## IL17REL Interleukin 17 receptor E like, Bos taurus

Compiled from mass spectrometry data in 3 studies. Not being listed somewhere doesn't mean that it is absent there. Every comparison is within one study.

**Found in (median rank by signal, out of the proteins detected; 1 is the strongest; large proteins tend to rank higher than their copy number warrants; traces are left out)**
- milk (Bos mutus with Bos taurus): rank 240 of 410 (1 study)
- milk: rank 250 of 410 (2 studies, 230 to 260)
- cottage cheese (microbial community with Bos taurus): rank 350 of 700 (1 study)
- Brie cheese (microbial community with Bos taurus): rank 620 of 1400 (1 study)
- milk somatic cells: rank 870 of 1500 (1 study)